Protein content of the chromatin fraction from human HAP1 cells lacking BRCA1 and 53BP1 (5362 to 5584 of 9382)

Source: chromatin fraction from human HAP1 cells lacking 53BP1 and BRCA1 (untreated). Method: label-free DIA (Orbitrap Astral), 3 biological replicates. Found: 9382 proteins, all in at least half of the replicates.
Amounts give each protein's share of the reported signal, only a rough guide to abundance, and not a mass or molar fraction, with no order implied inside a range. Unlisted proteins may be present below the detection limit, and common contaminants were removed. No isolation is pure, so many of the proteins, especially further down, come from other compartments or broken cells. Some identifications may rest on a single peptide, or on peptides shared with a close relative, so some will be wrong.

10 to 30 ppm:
{"symbol": "ABCD4", "description": "Lysosomal cobalamin transporter ABCD4", "usual_location": "endoplasmic reticulum and lysosome"}
{"symbol": "ABR", "description": "Active breakpoint cluster region-related protein", "usual_location": "cell projection and dendritic spine"}
{"symbol": "ABRACL", "description": "Costars family protein ABRACL", "usual_location": ""}
{"symbol": "ACBD6", "description": "Acyl-CoA-binding domain-containing protein 6", "usual_location": "cytoplasm and nucleus"}
{"symbol": "AGFG2/AGFG1", "description": "Arf-GAP domain and FG repeat-containing protein 2", "usual_location": ""}
{"symbol": "AGO3/AGO4/AGO2/…", "description": "Protein argonaute-3", "usual_location": "cytoplasm and p-body"}
{"symbol": "ALAS1", "description": "5-aminolevulinate synthase, non-specific, mitochondrial", "usual_location": "mitochondrion"}
{"symbol": "ALG3", "description": "Dol-P-Man:Man(5)GlcNAc(2)-PP-Dol alpha-1,3-mannosyltransferase", "usual_location": "endoplasmic reticulum"}
{"symbol": "ALMS1", "description": "Centrosome-associated protein ALMS1", "usual_location": "cytoplasm and cytoskeleton"}
{"symbol": "ARFGAP3", "description": "ADP-ribosylation factor GTPase-activating protein 3", "usual_location": "cytoplasm and Golgi"}
{"symbol": "ARHGEF10", "description": "Rho guanine nucleotide exchange factor 10", "usual_location": ""}
{"symbol": "ATG2B", "description": "Autophagy-related protein 2 homolog B", "usual_location": "preautophagosomal structure membrane and lipid droplet"}
{"symbol": "ATM", "description": "Serine-protein kinase ATM", "usual_location": "nucleus and cytoplasmic vesicle"}
{"symbol": "ATP7A", "description": "Copper-transporting ATPase 1", "usual_location": "Golgi and cell membrane"}
{"symbol": "ATRAID", "description": "All-trans retinoic acid-induced differentiation factor", "usual_location": "nucleus and cell membrane"}
{"symbol": "AXDND1", "description": "Axonemal dynein light chain domain-containing protein 1", "usual_location": "cytoplasm"}
{"symbol": "B4GALT1", "description": "Beta-1,4-galactosyltransferase 1", "usual_location": "Golgi and cell membrane"}
{"symbol": "BCL2L12", "description": "Bcl-2-like protein 12", "usual_location": ""}
{"symbol": "BRAP", "description": "BRCA1-associated protein", "usual_location": "cytoplasm"}
{"symbol": "BRI3", "description": "Membrane protein BRI3", "usual_location": "lysosome and cytoplasm"}
{"symbol": "BRIP1", "description": "Fanconi anemia group J protein", "usual_location": "nucleus and cytoplasm"}
{"symbol": "BRPF1", "description": "Peregrin", "usual_location": "nucleus and chromosome"}
{"symbol": "CADM1", "description": "Cell adhesion molecule 1", "usual_location": "cell membrane and synapse"}
{"symbol": "CASC3", "description": "Protein CASC3", "usual_location": "cytoplasm and perinuclear region"}
{"symbol": "CC2D1B", "description": "Coiled-coil and C2 domain-containing protein 1B", "usual_location": "nucleus"}
{"symbol": "CCNT2", "description": "Cyclin-T2", "usual_location": "cytoplasm and perinuclear region"}
{"symbol": "CCNYL1/CCNY", "description": "Cyclin-Y-like protein 1", "usual_location": "cell membrane"}
{"symbol": "CDC7", "description": "Cell division cycle 7-related protein kinase", "usual_location": "nucleus"}
{"symbol": "CEBPB", "description": "CCAAT/enhancer-binding protein beta", "usual_location": "nucleus and cytoplasm"}
{"symbol": "CEMIP2", "description": "Cell surface hyaluronidase CEMIP2", "usual_location": "cell membrane"}
{"symbol": "CENPB", "description": "Major centromere autoantigen B", "usual_location": "nucleus and chromosome"}
{"symbol": "CENPS", "description": "Centromere protein S", "usual_location": "nucleus and chromosome"}
{"symbol": "CERS1", "description": "Ceramide synthase 1", "usual_location": "endoplasmic reticulum"}
{"symbol": "CERS4", "description": "Ceramide synthase 4", "usual_location": "endoplasmic reticulum"}
{"symbol": "CFAP61", "description": "Cilia- and flagella-associated protein 61", "usual_location": "cytoplasm and cytoskeleton"}
{"symbol": "CGN", "description": "Cingulin", "usual_location": "cell junction and tight junction"}
{"symbol": "CIC", "description": "Protein capicua homolog", "usual_location": "nucleus"}
{"symbol": "CLCN3/CLCN5", "description": "H(+)/Cl(-) exchange transporter 3", "usual_location": "early endosome membrane and late endosome membrane"}
{"symbol": "CNOT6", "description": "CCR4-NOT transcription complex subunit 6", "usual_location": "cytoplasm and nucleus"}
{"symbol": "COMMD10", "description": "COMM domain-containing protein 10", "usual_location": "cytoplasm and nucleus"}
{"symbol": "CORO2A", "description": "Coronin-2A", "usual_location": ""}
{"symbol": "CREBBP", "description": "CREB-binding protein", "usual_location": "cytoplasm and nucleus"}
{"symbol": "CSNK1G2/CSNK1G1/CSNK1G3", "description": "Casein kinase I isoform gamma-2", "usual_location": "cytoplasm and cell cortex"}
{"symbol": "CYP2S1", "description": "Cytochrome P450 2S1", "usual_location": "endoplasmic reticulum and microsome membrane"}
{"symbol": "DCTN6", "description": "Dynactin subunit 6", "usual_location": "cytoplasm and cytoskeleton"}
{"symbol": "DDX28", "description": "Probable ATP-dependent RNA helicase DDX28", "usual_location": "nucleus and mitochondrion"}
{"symbol": "DENND6A", "description": "Protein DENND6A", "usual_location": "recycling endosome and cytoplasm"}
{"symbol": "DHX32", "description": "Putative pre-mRNA-splicing factor ATP-dependent RNA helicase DHX32", "usual_location": "nucleus and mitochondrion"}
{"symbol": "DNAJC21", "description": "DnaJ homolog subfamily C member 21", "usual_location": "cytoplasm and nucleus"}
{"symbol": "DNAJC5", "description": "DnaJ homolog subfamily C member 5", "usual_location": "cytoplasm and cytosol"}
{"symbol": "DOCK8/DOCK7", "description": "Dedicator of cytokinesis protein 8", "usual_location": "cytoplasm and cell membrane"}
{"symbol": "DPPA4", "description": "Developmental pluripotency-associated protein 4", "usual_location": "nucleus"}
{"symbol": "DPY19L1", "description": "Protein C-mannosyl-transferase DPY19L1", "usual_location": "endoplasmic reticulum"}
{"symbol": "DUSP11", "description": "RNA/RNP complex-1-interacting phosphatase", "usual_location": "nucleus"}
{"symbol": "ELP5", "description": "Elongator complex protein 5", "usual_location": "nucleus and cytoplasm"}
{"symbol": "EML3", "description": "Echinoderm microtubule-associated protein-like 3", "usual_location": "cytoplasm and cytoskeleton"}
{"symbol": "EPB41L4B", "description": "Band 4.1-like protein 4B", "usual_location": "cytoplasm and cell junction"}
{"symbol": "ERCC1", "description": "DNA excision repair protein ERCC-1", "usual_location": "nucleus and cytoplasm"}
{"symbol": "FAM133B", "description": "Protein FAM133B", "usual_location": ""}
{"symbol": "FAM219A", "description": "Protein FAM219A", "usual_location": ""}
{"symbol": "FAM234A", "description": "Protein FAM234A", "usual_location": "membrane"}
{"symbol": "FAR2", "description": "Fatty acyl-CoA reductase 2", "usual_location": "peroxisome"}
{"symbol": "FEM1B", "description": "Protein fem-1 homolog B", "usual_location": "cytoplasm and nucleus"}
{"symbol": "FKBP15", "description": "FK506-binding protein 15", "usual_location": "cytoplasm and cell projection"}
{"symbol": "FRRS1", "description": "Ferric-chelate reductase 1", "usual_location": "membrane"}
{"symbol": "GAB3", "description": "GRB2-associated-binding protein 3", "usual_location": ""}
{"symbol": "GCAT", "description": "2-amino-3-ketobutyrate coenzyme A ligase, mitochondrial", "usual_location": "mitochondrion and nucleus"}
{"symbol": "GDE1", "description": "Glycerophosphodiester phosphodiesterase 1", "usual_location": "cell membrane and cytoplasmic vesicle membrane"}
{"symbol": "GKAP1/MGA", "description": "G kinase-anchoring protein 1", "usual_location": "Golgi"}
{"symbol": "GLI2", "description": "Zinc finger protein GLI2", "usual_location": "nucleus and cytoplasm"}
{"symbol": "GNPTAB", "description": "N-acetylglucosamine-1-phosphotransferase subunits alpha/beta", "usual_location": "Golgi"}
{"symbol": "GOLGA1", "description": "Golgin subfamily A member 1", "usual_location": "Golgi and cytoplasmic vesicle"}
{"symbol": "GPM6A", "description": "Neuronal membrane glycoprotein M6-a", "usual_location": "cell membrane and cell projection"}
{"symbol": "GRB10", "description": "Growth factor receptor-bound protein 10", "usual_location": "cytoplasm"}
{"symbol": "GRN", "description": "Progranulin", "usual_location": "secreted and lysosome"}
{"symbol": "GTF2H4", "description": "General transcription factor IIH subunit 4", "usual_location": "nucleus"}
{"symbol": "GUF1", "description": "Translation factor GUF1, mitochondrial", "usual_location": "mitochondrion"}
{"symbol": "GYG2", "description": "Glycogenin-2", "usual_location": "cytoplasm and nucleus"}
{"symbol": "HAUS1", "description": "HAUS augmin-like complex subunit 1", "usual_location": "cytoplasm and cytoskeleton"}
{"symbol": "HDAC9", "description": "Histone deacetylase 9", "usual_location": "nucleus"}
{"symbol": "HDDC3", "description": "Guanosine-3',5'-bis(diphosphate) 3'-pyrophosphohydrolase MESH1", "usual_location": ""}
{"symbol": "HERPUD2", "description": "Homocysteine-responsive endoplasmic reticulum-resident ubiquitin-like domain member 2 protein", "usual_location": "membrane"}
{"symbol": "HINT3", "description": "Adenosine 5'-monophosphoramidase HINT3", "usual_location": "cytoplasm and nucleus"}
{"symbol": "HJURP", "description": "Holliday junction recognition protein", "usual_location": "nucleus and nucleolus"}
{"symbol": "HLCS", "description": "Biotin--protein ligase", "usual_location": "cytoplasm and mitochondrion"}
{"symbol": "HPS6", "description": "BLOC-2 complex member HPS6", "usual_location": "microsome membrane and cytoplasm"}
{"symbol": "HYCC1", "description": "Hyccin", "usual_location": "cytoplasm and cytosol"}
{"symbol": "IKBKG", "description": "NF-kappa-B essential modulator", "usual_location": "cytoplasm and nucleus"}
{"symbol": "IRAK1", "description": "Interleukin-1 receptor-associated kinase 1", "usual_location": "cytoplasm and nucleus"}
{"symbol": "ISG15", "description": "Ubiquitin-like protein ISG15", "usual_location": "cytoplasm and secreted"}
{"symbol": "ITPRID2", "description": "Protein ITPRID2", "usual_location": "cytoplasm"}
{"symbol": "JADE2", "description": "E3 ubiquitin-protein ligase Jade-2", "usual_location": ""}
{"symbol": "KCTD9", "description": "BTB/POZ domain-containing protein KCTD9", "usual_location": ""}
{"symbol": "KIAA1217", "description": "Sickle tail protein homolog", "usual_location": "cytoplasm and cytoskeleton"}
{"symbol": "KLF16", "description": "Krueppel-like factor 16", "usual_location": "nucleus"}
{"symbol": "KLF5", "description": "Krueppel-like factor 5", "usual_location": "nucleus"}
{"symbol": "KLHL11", "description": "Kelch-like protein 11", "usual_location": ""}
{"symbol": "KRIT1", "description": "Krev interaction trapped protein 1", "usual_location": "cytoplasm and cytoskeleton"}
{"symbol": "L1RE1", "description": "LINE-1 retrotransposable element ORF1 protein", "usual_location": "nucleus and nucleolus"}
{"symbol": "LATS1", "description": "Serine/threonine-protein kinase LATS1", "usual_location": "cytoplasm and cytoskeleton"}
{"symbol": "LMAN2L", "description": "VIP36-like protein", "usual_location": "endoplasmic reticulum and Golgi"}
{"symbol": "LPGAT1", "description": "Acyl-CoA:lysophosphatidylglycerol acyltransferase 1", "usual_location": "endoplasmic reticulum"}
{"symbol": "LRRC8D", "description": "Volume-regulated anion channel subunit LRRC8D", "usual_location": "cell membrane and endoplasmic reticulum"}
{"symbol": "LRRC8E", "description": "Volume-regulated anion channel subunit LRRC8E", "usual_location": "cell membrane and endoplasmic reticulum"}
{"symbol": "LRRFIP2", "description": "Leucine-rich repeat flightless-interacting protein 2", "usual_location": ""}
{"symbol": "MAGI1", "description": "Membrane-associated guanylate kinase, WW and PDZ domain-containing protein 1", "usual_location": "cell junction and tight junction"}
{"symbol": "MANBAL", "description": "Protein MANBAL", "usual_location": "membrane"}
{"symbol": "MAP1A", "description": "Microtubule-associated protein 1A", "usual_location": "cytoplasm and cytoskeleton"}
{"symbol": "MAP2K6", "description": "Dual specificity mitogen-activated protein kinase kinase 6", "usual_location": "nucleus and cytoplasm"}
{"symbol": "MAP3K7", "description": "Mitogen-activated protein kinase kinase kinase 7", "usual_location": "cytoplasm and cell membrane"}
{"symbol": "MCRIP2", "description": "MAPK regulated corepressor interacting protein 2", "usual_location": "cytoplasm and stress granule"}
{"symbol": "MED30", "description": "Mediator of RNA polymerase II transcription subunit 30", "usual_location": "nucleus"}
{"symbol": "MFGE8", "description": "Lactadherin", "usual_location": "membrane and secreted"}
{"symbol": "MICALL1", "description": "MICAL-like protein 1", "usual_location": "recycling endosome membrane and late endosome membrane"}
{"symbol": "MIDEAS", "description": "Mitotic deacetylase-associated SANT domain protein", "usual_location": "nucleus"}
{"symbol": "MTERF3", "description": "Transcription termination factor 3, mitochondrial", "usual_location": "mitochondrion"}
{"symbol": "MTFMT", "description": "Methionyl-tRNA formyltransferase, mitochondrial", "usual_location": "mitochondrion"}
{"symbol": "MTMR12", "description": "Myotubularin-related protein 12", "usual_location": "cytoplasm and sarcoplasmic reticulum"}
{"symbol": "MYO18A", "description": "Unconventional myosin-XVIIIa", "usual_location": "Golgi and cytoplasm"}
{"symbol": "MYO19", "description": "Unconventional myosin-XIX", "usual_location": "mitochondrion and cytoplasm"}
{"symbol": "MYO1E", "description": "Unconventional myosin-Ie", "usual_location": "cytoplasm and cytoskeleton"}
{"symbol": "NDUFB7", "description": "NADH dehydrogenase [ubiquinone] 1 beta subcomplex subunit 7", "usual_location": "mitochondrion"}
{"symbol": "NELFE", "description": "Negative elongation factor E", "usual_location": "nucleus and chromosome"}
{"symbol": "NHS", "description": "Actin remodeling regulator NHS", "usual_location": "apical cell membrane and cell projection"}
{"symbol": "NHSL3", "description": "NHS-like protein 3", "usual_location": ""}
{"symbol": "NOL12", "description": "Nucleolar protein 12", "usual_location": "nucleus and nucleolus"}
{"symbol": "NR2C2", "description": "Nuclear receptor subfamily 2 group C member 2", "usual_location": "nucleus"}
{"symbol": "OS9", "description": "Protein OS-9", "usual_location": "endoplasmic reticulum"}
{"symbol": "PCMTD2", "description": "Protein-L-isoaspartate O-methyltransferase domain-containing protein 2", "usual_location": "cytoplasm"}
{"symbol": "PDP1", "description": "[Pyruvate dehydrogenase [acetyl-transferring]]-phosphatase 1, mitochondrial", "usual_location": "mitochondrion"}
{"symbol": "PEF1", "description": "Peflin", "usual_location": "cytoplasm and endoplasmic reticulum"}
{"symbol": "PEX10", "description": "Peroxisome biogenesis factor 10", "usual_location": "peroxisome"}
{"symbol": "PGM2L1", "description": "Glucose 1,6-bisphosphate synthase", "usual_location": "cytoplasm and cytosol"}
{"symbol": "PHF20L1", "description": "PHD finger protein 20-like protein 1", "usual_location": "nucleus"}
{"symbol": "PIGU", "description": "GPI-anchor transamidase component PIGU", "usual_location": "endoplasmic reticulum"}
{"symbol": "PLEKHM2", "description": "Pleckstrin homology domain-containing family M member 2", "usual_location": "cytoplasm and lysosome"}
{"symbol": "PNPLA6", "description": "Patatin-like phospholipase domain-containing protein 6", "usual_location": "endoplasmic reticulum"}
{"symbol": "POMGNT1", "description": "Protein O-linked-mannose beta-1,2-N-acetylglucosaminyltransferase 1", "usual_location": "Golgi"}
{"symbol": "PPIAL4D/PPIA/PPIAL4A", "description": "Peptidyl-prolyl cis-trans isomerase A-like 4D", "usual_location": "cytoplasm"}
{"symbol": "PRMT9", "description": "Protein arginine N-methyltransferase 9", "usual_location": "cytoplasm"}
{"symbol": "PRR12", "description": "Proline-rich protein 12", "usual_location": "nucleus and postsynaptic density"}
{"symbol": "PRUNE1", "description": "Exopolyphosphatase PRUNE1", "usual_location": "cytoplasm and nucleus"}
{"symbol": "PTPN12", "description": "Tyrosine-protein phosphatase non-receptor type 12", "usual_location": "cytoplasm and cell junction"}
{"symbol": "RAB29", "description": "Ras-related protein Rab-7L1", "usual_location": "cell membrane and cytoplasm"}
{"symbol": "RAPGEF1", "description": "Rap guanine nucleotide exchange factor 1", "usual_location": "early endosome"}
{"symbol": "RASA1", "description": "Ras GTPase-activating protein 1", "usual_location": "cytoplasm"}
{"symbol": "RASAL1", "description": "RasGAP-activating-like protein 1", "usual_location": ""}
{"symbol": "RBM24/RBM38", "description": "RNA-binding protein 24", "usual_location": "nucleus and cytoplasm"}
{"symbol": "RC3H1", "description": "Roquin-1", "usual_location": "cytoplasm and p-body"}
{"symbol": "REEP4", "description": "Receptor expression-enhancing protein 4", "usual_location": "endoplasmic reticulum"}
{"symbol": "RFX3", "description": "Transcription factor RFX3", "usual_location": "nucleus"}
{"symbol": "RMC1", "description": "Regulator of MON1-CCZ1 complex", "usual_location": "lysosome and late endosome membrane"}
{"symbol": "RNF123", "description": "E3 ubiquitin-protein ligase RNF123", "usual_location": "cytoplasm"}
{"symbol": "RPS29", "description": "Small ribosomal subunit protein uS14", "usual_location": "cytoplasm and cytosol"}
{"symbol": "SAP30L", "description": "Histone deacetylase complex subunit SAP30L", "usual_location": "nucleus and nucleolus"}
{"symbol": "SARM1", "description": "NAD(+) hydrolase SARM1", "usual_location": "cytoplasm and cell projection"}
{"symbol": "SAT2", "description": "Thialysine N-epsilon-acetyltransferase", "usual_location": "cytoplasm"}
{"symbol": "SBF1", "description": "Myotubularin-related protein 5", "usual_location": "cytoplasm and perinuclear region"}
{"symbol": "SCRN3", "description": "Secernin-3", "usual_location": ""}
{"symbol": "SEC24D", "description": "Protein transport protein Sec24D", "usual_location": "cytoplasmic vesicle and copii-coated vesicle membrane"}
{"symbol": "SEMA6A", "description": "Semaphorin-6A", "usual_location": "cell membrane"}
{"symbol": "SEPTIN3", "description": "Neuronal-specific septin-3", "usual_location": "cytoplasm and cytoskeleton"}
{"symbol": "SEPTIN5", "description": "Septin-5", "usual_location": "cytoplasm and cytoskeleton"}
{"symbol": "SERGEF", "description": "Secretion-regulating guanine nucleotide exchange factor", "usual_location": "cytoplasm and nucleus"}
{"symbol": "SFT2D3", "description": "Vesicle transport protein SFT2C", "usual_location": "membrane"}
{"symbol": "SGSM1", "description": "Small G protein signaling modulator 1", "usual_location": "Golgi and cytoplasmic vesicle membrane"}
{"symbol": "SH3BP4", "description": "SH3 domain-binding protein 4", "usual_location": "membrane and clathrin-coated pit"}
{"symbol": "SLC1A4", "description": "Neutral amino acid transporter A", "usual_location": "membrane and melanosome"}
{"symbol": "SLC37A4", "description": "Glucose-6-phosphate exchanger SLC37A4", "usual_location": "endoplasmic reticulum"}
{"symbol": "SLC38A10", "description": "Solute carrier family 38 member 10", "usual_location": "membrane"}
{"symbol": "SLC49A4", "description": "Solute carrier family 49 member 4", "usual_location": "lysosome"}
{"symbol": "SNRNP27", "description": "U4/U6.U5 small nuclear ribonucleoprotein 27 kDa protein", "usual_location": "nucleus"}
{"symbol": "SNX15", "description": "Sorting nexin-15", "usual_location": "cytoplasm and membrane"}
{"symbol": "SNX8", "description": "Sorting nexin-8", "usual_location": "early endosome membrane"}
{"symbol": "SORL1", "description": "Sortilin-related receptor", "usual_location": "Golgi and endosome membrane"}
{"symbol": "SPECC1L", "description": "Cytospin-A", "usual_location": "cytoplasm and cytoskeleton"}
{"symbol": "SRP19", "description": "Signal recognition particle 19 kDa protein", "usual_location": "cytoplasm and nucleus"}
{"symbol": "STAM2", "description": "Signal transducing adapter molecule 2", "usual_location": "cytoplasm and early endosome membrane"}
{"symbol": "STK32C", "description": "Serine/threonine-protein kinase 32C", "usual_location": ""}
{"symbol": "STK38L", "description": "Serine/threonine-protein kinase 38-like", "usual_location": "cytoplasm and cytoskeleton"}
{"symbol": "STX17", "description": "Syntaxin-17", "usual_location": "endoplasmic reticulum and smooth endoplasmic reticulum membrane"}
{"symbol": "SYNE1", "description": "Nesprin-1", "usual_location": "nucleus and cytoplasm"}
{"symbol": "TAF4", "description": "Transcription initiation factor TFIID subunit 4", "usual_location": "nucleus"}
{"symbol": "TAOK2", "description": "Serine/threonine-protein kinase TAO2", "usual_location": "cytoplasmic vesicle membrane and cytoplasm"}
{"symbol": "TAP2/ABCB10/ABCB8", "description": "Antigen peptide transporter 2", "usual_location": "endoplasmic reticulum"}
{"symbol": "TEFM", "description": "Transcription elongation factor, mitochondrial", "usual_location": "mitochondrion"}
{"symbol": "TFAP2C", "description": "Transcription factor AP-2 gamma", "usual_location": "nucleus"}
{"symbol": "THADA", "description": "tRNA (32-2'-O)-methyltransferase regulator THADA", "usual_location": ""}
{"symbol": "TIMM23", "description": "Mitochondrial import inner membrane translocase subunit Tim23", "usual_location": "mitochondrion"}
{"symbol": "TIMMDC1", "description": "Complex I assembly factor TIMMDC1, mitochondrial", "usual_location": "mitochondrion"}
{"symbol": "TM7SF2", "description": "Delta(14)-sterol reductase TM7SF2", "usual_location": "microsome membrane and endoplasmic reticulum"}
{"symbol": "TMEM126A", "description": "Transmembrane protein 126A", "usual_location": "mitochondrion"}
{"symbol": "TMEM131", "description": "Transmembrane protein 131", "usual_location": "membrane"}
{"symbol": "TMEM131L", "description": "Transmembrane protein 131-like", "usual_location": "cell membrane and cytoplasm"}
{"symbol": "TMEM179B", "description": "Transmembrane protein 179B", "usual_location": "membrane"}
{"symbol": "TMEM41A", "description": "Transmembrane protein 41A", "usual_location": "membrane"}
{"symbol": "TMEM63B", "description": "Mechanosensitive cation channel TMEM63B", "usual_location": "cell membrane and endoplasmic reticulum"}
{"symbol": "TNS2/TNS3/TNS1", "description": "Tensin-2", "usual_location": "cell junction and focal adhesion"}
{"symbol": "TPD52L1", "description": "Tumor protein D53", "usual_location": ""}
{"symbol": "TPPP3", "description": "Tubulin polymerization-promoting protein family member 3", "usual_location": "cytoplasm and cytoskeleton"}
{"symbol": "TRADD", "description": "Tumor necrosis factor receptor type 1-associated DEATH domain protein", "usual_location": "nucleus and cytoplasm"}
{"symbol": "TRIM38", "description": "E3 ubiquitin-protein ligase TRIM38", "usual_location": "cytoplasm"}
{"symbol": "TSPYL1", "description": "Testis-specific Y-encoded-like protein 1", "usual_location": "nucleus and nucleolus"}
{"symbol": "TTC13", "description": "Tetratricopeptide repeat protein 13", "usual_location": ""}
{"symbol": "UBE2G2", "description": "Ubiquitin-conjugating enzyme E2 G2", "usual_location": "endoplasmic reticulum and lipid droplet"}
{"symbol": "UBR2", "description": "E3 ubiquitin-protein ligase UBR2", "usual_location": "nucleus and chromosome"}
{"symbol": "USP34", "description": "Ubiquitin carboxyl-terminal hydrolase 34", "usual_location": ""}
{"symbol": "VPS11", "description": "Vacuolar protein sorting-associated protein 11 homolog", "usual_location": "endosome and late endosome membrane"}
{"symbol": "VPS26C", "description": "Vacuolar protein sorting-associated protein 26C", "usual_location": "endosome"}
{"symbol": "VPS37B", "description": "Vacuolar protein sorting-associated protein 37B", "usual_location": "late endosome membrane"}
{"symbol": "WDR20", "description": "WD repeat-containing protein 20", "usual_location": "cytoplasm and nucleus"}
{"symbol": "WDR91", "description": "WD repeat-containing protein 91", "usual_location": "early endosome membrane and late endosome membrane"}
{"symbol": "WDSUB1", "description": "WD repeat, SAM and U-box domain-containing protein 1", "usual_location": ""}
{"symbol": "WEE1", "description": "Wee1-like protein kinase", "usual_location": "nucleus"}
{"symbol": "WRAP73", "description": "WD repeat-containing protein WRAP73", "usual_location": "cytoplasm and cytoskeleton"}
{"symbol": "YIPF2", "description": "Protein YIPF2", "usual_location": "Golgi and late endosome membrane"}
{"symbol": "ZFAND2B", "description": "AN1-type zinc finger protein 2B", "usual_location": "endoplasmic reticulum"}
{"symbol": "ZFHX4", "description": "Zinc finger homeobox protein 4", "usual_location": "nucleus"}
{"symbol": "ZNF185", "description": "Zinc finger protein 185", "usual_location": "cytoplasm and cytoskeleton"}
{"symbol": "ZNF316", "description": "Zinc finger protein 316", "usual_location": "nucleus"}
{"symbol": "ZNF706", "description": "Zinc finger protein 706", "usual_location": "cytoplasm and nucleus"}
{"symbol": "ZNF8", "description": "Zinc finger protein 8", "usual_location": "nucleus"}
{"symbol": "ZNHIT6", "description": "Box C/D snoRNA protein 1", "usual_location": ""}